# Proteins of mouse dorsal root ganglia from chow-fed, vehicle-treated mice (1 to 253 of 2788)

Dorsal root ganglia hold the cell bodies of sensory neurons, surrounded by satellite glia, with Schwann-cell-myelinated axons and a connective tissue capsule. The study examined whether a ketogenic diet alters the ganglia in peripheral neuropathy caused by bortezomib, a proteasome-inhibiting cancer drug. This sample is the control condition: mice fed standard chow and given vehicle instead of the drug.

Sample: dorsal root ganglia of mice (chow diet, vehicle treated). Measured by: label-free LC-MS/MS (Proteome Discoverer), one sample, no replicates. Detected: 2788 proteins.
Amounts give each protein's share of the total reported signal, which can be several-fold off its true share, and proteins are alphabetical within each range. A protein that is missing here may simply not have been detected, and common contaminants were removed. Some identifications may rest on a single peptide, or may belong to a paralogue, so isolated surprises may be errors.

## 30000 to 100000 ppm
gene name	protein
Alb	Albumin
Mpz	Myelin protein P0

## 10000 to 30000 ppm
gene	protein
Ahnak	AHNAK nucleoprotein
Col1a1	Collagen alpha-1(I) chain
Col1a2	Collagen alpha-2(I) chain
H2ac11	Histone H2A type 1-G
H2bc23	Histone H2B
Mbp	Myelin basic protein
Nefh	Neurofilament heavy polypeptide
Nefl	Neurofilament light polypeptide
Nefm	Neurofilament medium polypeptide
Prx	Periaxin
Tuba1a	Tubulin alpha-1A chain
Tubb2a	Tubulin beta-2A chain
Vim	Vimentin

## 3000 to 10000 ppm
symbol	name
Actb	Actin, cytoplasmic 1
Aldoa	Fructose-bisphosphate aldolase
Anxa2	Annexin A2
Atp1a2	Sodium/potassium-transporting ATPase subunit alpha-2
Atp5f1a	ATP synthase F(1) complex subunit alpha, mitochondrial
Atp5f1b	ATP synthase F(1) complex catalytic subunit beta, mitochondrial
Col6a3	Collagen alpha-3(VI) chain
Dync1h1	Cytoplasmic dynein 1 heavy chain 1
Eef1a2	Elongation factor 1-alpha 2
Gapdh	Glyceraldehyde-3-phosphate dehydrogenase
H1-3	Histone H1.3
H3c14	H3 clustered histone 14
H4c1	Histone H4
Hba	Hemoglobin subunit alpha
Hbb-b1	Hemoglobin subunit beta-1
Hbb-bs	Beta-globin
Hsp90ab1	Heat shock protein HSP 90-beta
Hspa8	Heat shock cognate 71 kDa protein
Lama2	Laminin subunit alpha-2
Lmna	Prelamin-A/C
Map1b	Microtubule-associated protein 1B
Mdh2	Malate dehydrogenase, mitochondrial
Pkm	Pyruvate kinase PKM
Plec	Plectin
Prph	Peripherin
Slc25a4	ADP/ATP translocase 1
Sncg	Gamma-synuclein
Sptan1	Spectrin alpha chain, non-erythrocytic 1
Sptbn1	Spectrin beta chain, non-erythrocytic 1
Stx1b	Syntaxin-1B
Uchl1	Ubiquitin carboxyl-terminal hydrolase isozyme L1
Ywhae	14-3-3 protein epsilon
Ywhag	14-3-3 protein gamma
Ywhaz	14-3-3 protein zeta/delta

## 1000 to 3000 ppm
gene name	protein
Acly	ATP-citrate synthase
Aco2	Aconitate hydratase, mitochondrial
Aldh2	Aldehyde dehydrogenase, mitochondrial
Anxa5	Annexin A5
Anxa6	Annexin A6
Atp1a1	Sodium/potassium-transporting ATPase subunit alpha-1
Atp5pb	ATP synthase peripheral stalk subunit b, mitochondrial
Calm2	Calmodulin-2
Calr	Calreticulin
Canx	Calnexin
Cct3	T-complex protein 1 subunit gamma
Cend1	Cell cycle exit and neuronal differentiation protein 1
Ckb	Creatine kinase B-type
Cltc	Clathrin heavy chain
Cnp	2',3'-cyclic-nucleotide 3'-phosphodiesterase
Col6a1	Collagen alpha-1(VI) chain
Daxx	Death domain-associated protein 6
Dlat	Dihydrolipoyllysine-residue acetyltransferase component of pyruvate dehydrogenase complex, mitochondrial
Dpysl2	Dihydropyrimidinase-related protein 2
Eef1g	Elongation factor 1-gamma
Eef2	Elongation factor 2
Eif4a2	Eukaryotic initiation factor 4A-II
Eno1	Alpha-enolase
Epb41l2	Epb4.1l2 protein
Eprs1	Bifunctional glutamate/proline--tRNA ligase
Fasn	Fatty acid synthase
Fbn1	Fibrillin-1
Got2	Aspartate aminotransferase, mitochondrial
Gsn	Gelsolin
H1-0	Histone H1.0
H1-4	Histone H1.4
Hba-a1	Alpha globin 1
Hnrnpa2b1	Heterogeneous nuclear ribonucleoprotein A2/B1
Hnrnpk	Heterogeneous nuclear ribonucleoprotein K
Hsp90aa1	Heat shock protein HSP 90-alpha
Hsp90b1	Endoplasmin
Hspa12a	Heat shock 70 kDa protein 12A
Hspa5	Endoplasmic reticulum chaperone BiP
Hspb1	Heat shock protein beta-1
Hspd1	60 kDa heat shock protein, mitochondrial
Hspg2	Basement membrane-specific heparan sulfate proteoglycan core protein
Klk14	Kallikrein-14
Lamb1	Laminin subunit beta-1
Lamb2	Laminin subunit beta-2
Lamc1	Laminin subunit gamma-1
Ldha	L-lactate dehydrogenase
Ldhb	L-lactate dehydrogenase
Lum	Lumican
Marcks	Myristoylated alanine-rich C-kinase substrate
Mdh1	Malate dehydrogenase
Mtco2	Cytochrome c oxidase subunit 2
Myh9	Myosin-9
Ogn	Mimecan
Pcbp3	Poly(rC)-binding protein 3
Pdia3	Protein disulfide-isomerase A3
Pgk1	Phosphoglycerate kinase 1
Prelp	Prolargin
Pygb	Glycogen phosphorylase, brain form
Rnf208	RING finger protein 208
Rps19	Small ribosomal subunit protein eS19
Rps3	Small ribosomal subunit protein uS3
Rps3a	Small ribosomal subunit protein eS1
Rps7	Small ribosomal subunit protein eS7
Rps9	Small ribosomal subunit protein uS4
Serpina1a	Serine (or cysteine) peptidase inhibitor, clade A, member 1A
Taldo1	Transaldolase
Tf	Serotransferrin
Tkt	Transketolase
Tpi1	Triosephosphate isomerase
Tpm1	Tropomyosin 1, alpha
Tppp3	Tubulin polymerization-promoting protein family member 3
Tuba4a	Tubulin alpha chain
Tubb3	Tubulin beta-3 chain
Tubb5	Tubulin beta-5 chain
Uba1	Ubiquitin-like modifier-activating enzyme 1
Vcp	Transitional endoplasmic reticulum ATPase

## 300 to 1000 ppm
gene	protein
Acadl	Long-chain specific acyl-CoA dehydrogenase, mitochondrial
Ahnak2	AHNAK nucleoprotein 2
Arhgdia	Rho GDP-dissociation inhibitor 1
Atp2a2	Sarcoplasmic/endoplasmic reticulum calcium ATPase 2
Atp5f1c	ATP synthase F(1) complex subunit gamma, mitochondrial
Atp5f1d	ATP synthase F(1) complex subunit delta, mitochondrial
Atp5po	ATP synthase peripheral stalk subunit OSCP, mitochondrial
Atp6v1a	V-type proton ATPase catalytic subunit A
Avil	Advillin
Bcas1	Breast carcinoma-amplified sequence 1 homolog
Cand1	Cullin-associated NEDD8-dissociated protein 1
Cap1	Adenylyl cyclase-associated protein 1
Capg	Macrophage-capping protein
Cavin1	Caveolae-associated protein 1
Cct4	T-complex protein 1 subunit delta
Cct5	T-complex protein 1 subunit epsilon
Cct6a	T-complex protein 1 subunit zeta
Cct8	T-complex protein 1 subunit theta
Cfl1	Cofilin-1
Ckmt1	Creatine kinase U-type, mitochondrial
Col6a2	Collagen alpha-2(VI) chain
Cox5a	Cytochrome c oxidase subunit 5A, mitochondrial
Cox6b1	Cytochrome c oxidase subunit 6B1
Cs	Citrate synthase, mitochondrial
Ctsd	Cathepsin D
Dars1	Aspartate--tRNA ligase, cytoplasmic
Dbi	Acyl-CoA-binding protein
Dcn	Decorin
Ddx3x	ATP-dependent RNA helicase DDX3X
Dpysl3	Dihydropyrimidinase-like 3
Eef1b	Elongation factor 1-beta
Eef1d	Elongation factor 1-delta
Eif5a	Eukaryotic translation initiation factor 5A-1
Elavl4	ELAV-like protein 4
Eno2	Gamma-enolase
Eno3	Beta-enolase
Epb41l3	Erythrocyte membrane protein band 4.1 like 3
Etfb	Electron transfer flavoprotein subunit beta
Fabp7	Fatty acid binding protein 7, brain
Flna	Filamin-A
Flnb	Filamin-B
Gdi1	Rab GDP dissociation inhibitor alpha
Glg1	Golgi apparatus protein 1
Gnb2	Guanine nucleotide binding protein (G protein), beta 2
Got1	Aspartate aminotransferase, cytoplasmic
H1-5	Histone H1.5
Hadha	Trifunctional enzyme subunit alpha, mitochondrial
Hadhb	Trifunctional enzyme subunit beta, mitochondrial
Hk1	Hexokinase-1
Hpx	Hemopexin
Hspa4	Heat shock 70 kDa protein 4
Hspa9	Stress-70 protein, mitochondrial
Hspe1	10 kDa heat shock protein, mitochondrial
Idh3a	Isocitrate dehydrogenase
Immt	MICOS complex subunit Mic60
Map1a	Microtubule-associated protein 1 A
Map4	Microtubule-associated protein 4
Mrpl54	Large ribosomal subunit protein mL54
Msn	Moesin
Myh2	Myosin-2
Ncl	Nucleolin
Ndrg1	Protein NDRG1
Ndufa4	Cytochrome c oxidase subunit NDUFA4
Ndufs1	NADH-ubiquinone oxidoreductase 75 kDa subunit, mitochondrial
Nid1	Nidogen-1
Npm1	Nucleophosmin
Nsf	Vesicle-fusing ATPase
Ogdh	2-oxoglutarate dehydrogenase complex component E1
P4hb	Protein disulfide-isomerase
Pcbp1	Poly(rC)-binding protein 1
Pdha1	Pyruvate dehydrogenase E1 component subunit alpha, somatic form, mitochondrial
Pdhb	Pyruvate dehydrogenase E1 component subunit beta, mitochondrial
Pebp1	Phosphatidylethanolamine-binding protein 1
Ppp2r1a	Serine/threonine-protein phosphatase 2A 65 kDa regulatory subunit A alpha isoform
Prdx1	Peroxiredoxin-1
Psap	Prosaposin
Ptms	Parathymosin
Pura	Transcriptional activator protein Pur-alpha
Rab1a	small monomeric GTPase
Rack1	Small ribosomal subunit protein RACK1
Rap1a	Ras-related protein Rap-1A
Rars1	Arginine--tRNA ligase, cytoplasmic
Rpl10	Large ribosomal subunit protein uL16
Rpl10a	Ribosomal protein
Rpl12	Large ribosomal subunit protein uL11
Rpl13	Large ribosomal subunit protein eL13
Rpl17	Large ribosomal subunit protein uL22
Rpl23	Large ribosomal subunit protein uL14
Rpl23a	Large ribosomal subunit protein uL23
Rpl26	Large ribosomal subunit protein uL24
Rpl29	Large ribosomal subunit protein eL29
Rpl3	Large ribosomal subunit protein uL3
Rpl31	Large ribosomal subunit protein eL31
Rpl34	Large ribosomal subunit protein eL34
Rpl4	Large ribosomal subunit protein uL4
Rpl6	Large ribosomal subunit protein eL6
Rpl7	Large ribosomal subunit protein uL30
Rpl7a	Large ribosomal subunit protein eL8
Rplp2	Large ribosomal subunit protein P2
Rpn1	Dolichyl-diphosphooligosaccharide--protein glycosyltransferase subunit 1
Rps11	Small ribosomal subunit protein uS17
Rps14	Small ribosomal subunit protein uS11
Rps15a	Small ribosomal subunit protein uS8
Rps18-ps6	Small ribosomal subunit protein uS13
Rps2	Small ribosomal subunit protein uS5
Rps4x	Small ribosomal subunit protein eS4
Rps5	Small ribosomal subunit protein uS7
Rpsa	Small ribosomal subunit protein uS2
Rtn4	Reticulon-4
Rufy3	Protein RUFY3
Serpina3k	Serine (or cysteine) peptidase inhibitor, clade A, member 3K
Skp1	S-phase kinase-associated protein 1
Stip1	Stress-induced-phosphoprotein 1
Stmn1	Stathmin
Sucla2	Succinate--CoA ligase [ADP-forming] subunit beta, mitochondrial
Tcp1	T-complex protein 1 subunit alpha
Tgfbi	Transforming growth factor-beta-induced protein ig-h3
Tln1	Talin-1
Txn	Thioredoxin
Uqcrc2	Cytochrome b-c1 complex subunit 2, mitochondrial
Vars1	Valine--tRNA ligase
Vcl	Vinculin
Vdac1	Non-selective voltage-gated ion channel VDAC1
Vdac2	Non-selective voltage-gated ion channel VDAC2
Wdr1	WD repeat-containing protein 1
Ywhab	14-3-3 protein beta/alpha
Ywhah	14-3-3 protein eta
Ywhaq	14-3-3 protein theta

Myelin protein P0 and periaxin, both made by myelinating Schwann cells, rank among the most abundant proteins, alongside the neurofilament triplet and peripherin that mark sensory neurons. Type I and VI collagens reflect the fibrous capsule and nerve sheaths. Albumin and hemoglobin come from blood retained in the tissue.